L-threo-3-hydroxyaspartate ammonia-lyase (SRY1) in Saccharomyces cerevisiae

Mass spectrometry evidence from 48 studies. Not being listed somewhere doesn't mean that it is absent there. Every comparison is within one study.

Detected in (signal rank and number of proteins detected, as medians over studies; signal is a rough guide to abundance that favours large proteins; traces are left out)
• cultured cells [#1500 of 3600 (43 studies, middle half 1100 to 2100)]

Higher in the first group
• 42 °C for 30 min then recovery at 25 °C vs 25 °C [soluble fraction of Saccharomyces cerevisiae cultures]: 2.6x (n=3)
• nitrogen limitation (C/N 50) vs carbon limitation [Saccharomyces cerevisiae chemostat cultures at dilution rate 0.2 per hour]: 1.3x (n=2)
• two-compartment scale-down system with glucose gradients vs single well-mixed chemostat [glucose-limited chemostat cultures of Saccharomyces cerevisiae CEN.PK113-7D]: 3.8x (n=18)
• tryptophan-lacking vs tryptophan-containing medium, both in hydroxyurea [ymr1∆ inp53∆ mutant Saccharomyces cerevisiae cells]: 6.3x (n=3)
• Hsf1 depletion with Msn2/Msn4 deletion vs wild type, at 37 °C for 60 min [Saccharomyces cerevisiae cells]: 2.7x (n=3)
• UPF3 deletion vs wild type [Saccharomyces cerevisiae cells]: 1.8x (n=4)
• pho81 deletion vs wild type, both under phosphate starvation [Saccharomyces cerevisiae W303-derived yeast cells]: 1.9x (n=3)
• atg13 pho81 double deletion vs wild type, both under phosphate starvation [Saccharomyces cerevisiae W303-derived yeast cells]: 1.9x (n=3)
• ethanol vs glucose as carbon source, wild type [Saccharomyces cerevisiae cells]: 1.5x (n=4)

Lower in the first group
• atg13 deletion vs wild type, both under nitrogen starvation [Saccharomyces cerevisiae W303-derived yeast cells]: 2.3x (n=3)
• atg13 pho81 double deletion vs wild type, both under nitrogen starvation [Saccharomyces cerevisiae W303-derived yeast cells]: 2.4x (n=3)

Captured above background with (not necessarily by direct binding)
• Mcm4-GFP pull-down vs untagged control, both untreated [GFP-trap pull-downs from Saccharomyces cerevisiae W303 cells]: 2.6x (n=4)
• GFP-Atg11 pull-down vs GFP alone [anti-GFP pull-downs from phosphate-starved Saccharomyces cerevisiae cells]: 2.1x (n=4)

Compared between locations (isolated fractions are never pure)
• Elo3-isolated ER membranes vs whole cell lysate [Saccharomyces cerevisiae cells expressing Elo3 bait grown in SCD complete medium]: 2.2x higher (n=3)
• Rtn1-isolated ER membranes vs whole cell lysate [Saccharomyces cerevisiae cells expressing Rtn1 bait grown in SCD complete medium]: 2.5x higher (n=3)